EIF6-2 (Eukaryotic translation initiation factor 6-2) in Arabidopsis thaliana

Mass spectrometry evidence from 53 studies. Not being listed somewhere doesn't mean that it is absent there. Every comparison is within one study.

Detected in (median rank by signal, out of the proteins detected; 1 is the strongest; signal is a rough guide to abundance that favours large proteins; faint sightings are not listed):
- seed [#690 of 4600 (2 studies, 600 to 780)]
- cultured cells [#630 of 3500 (3 studies, 520 to 1300)]
- cell suspension culture [#790 of 4800 (1 study)]
- embryo [#820 of 1900 (1 study)]
- dry seed [#1100 of 2800 (1 study)]
- rosette [#1400 of 3800 (3 studies, 1300 to 1700)]
- root [#1600 of 4800 (7 studies, 540 to 4300)]
- seedling [#1700 of 4300 (17 studies, middle half 1400 to 2300)]
- shoot [#1600 of 3700 (3 studies, 1300 to 2000)]
- whole plant [#2100 of 4600 (5 studies, 1400 to 3400)]
- leaf [#1700 of 3200 (6 studies, 1000 to 2300)]
- leaf epidermis (Arabidopsis thaliana with Fusarium graminearum) [#2200 of 3600 (1 study)]

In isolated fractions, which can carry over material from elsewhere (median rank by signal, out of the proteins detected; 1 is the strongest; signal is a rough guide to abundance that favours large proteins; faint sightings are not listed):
- cell suspension culture, soluble fraction [#150 of 6000 (1 study)]
- seed, monosomes [#160 of 6300 (1 study)]
- seed, polysomes [#850 of 5300 (1 study)]
- cultured cells, clathrin-coated vesicles [#810 of 3400 (1 study)]
- root, plasma membrane [#1400 of 4800 (1 study)]

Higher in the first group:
- rof1 rof2 double mutant Arabidopsis thaliana seedlings vs wild-type Arabidopsis thaliana seedlings | rof1 rof2 double mutant vs wild type, both at 22 °C | 1.9-fold (n=3)

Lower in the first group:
- seeds of Arabidopsis thaliana Col-0 | 72 h vs 48 h after imbibition | 1.5-fold (n=3)
- 3-day-old Arabidopsis thaliana seedlings | bpg2-2 mutant vs wild type | 1.8-fold (n=3)
- 3-day-old Arabidopsis thaliana seedlings | bpg2 mutant with heterozygous uS10c deletion vs wild type | 1.7-fold (n=3)
- Arabidopsis thaliana plants | nitrogen starvation vs control with nitrogen, in atg5 knockout | 1.5-fold (n=4)

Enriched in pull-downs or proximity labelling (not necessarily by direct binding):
- anti-GFP pull-downs from nuclear extracts of induced inflorescences of Arabidopsis thaliana pSPL:SPL-GFP pAP1:AP1-GR ap1 cal plants at 9 days after induction vs nuclear extracts of induced inflorescences of Arabidopsis thaliana pSPL:SPL-GFP pAP1:AP1-GR ap1 cal plants at 9 days after induction | SPL-GFP anti-GFP pull-down vs input | 18-fold (n=4)
- streptavidin pull-downs from 7-day-old Arabidopsis thaliana seedlings expressing TurboID-Venus-ROP6 vs streptavidin pull-downs from 7-day-old Arabidopsis thaliana seedlings expressing TurboID-YFP | TurboID-ROP6 pull-down vs TurboID-YFP alone, both IAA-treated | 3.8-fold (n=3)
- GFP-trap pull-downs from nuclei of Arabidopsis thaliana shoot tissue | AP1 pull-down vs YFP alone | 3.7-fold (n=3)